MRC2 – C-type mannose receptor 2 in Sus scrofa

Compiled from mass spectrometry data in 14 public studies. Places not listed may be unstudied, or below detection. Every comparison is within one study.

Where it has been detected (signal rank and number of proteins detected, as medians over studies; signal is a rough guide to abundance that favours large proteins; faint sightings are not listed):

breast — #340 of 2200 (1 study)
cerebrospinal fluid — #220 of 740 (1 study)
skeletal muscle — #550 of 3000 (1 study)
endometrium — #870 of 5100 (1 study)
lung upper lobe — #680 of 2900 (1 study)
lung lower lobe — #780 of 3200 (1 study)
granulosa cells — #960 of 3700 (2 studies, 960 to 970)
lung — #1200 of 4600 (1 study)
lung — #1200 of 4200 (2 studies)
left atrium — #2000 of 5200 (1 study)
fermented sausage (Sus scrofa with Lactococcus lactis) — #1300 of 1900 (1 study)
right atrium — #2400 of 5200 (1 study)
longissimus dorsi muscle — #2500 of 5100 (1 study)
right ventricle — #2500 of 5000 (1 study)
left ventricle — #2600 of 5000 (1 study)
anterior pituitary cells — #3300 of 6400 (1 study)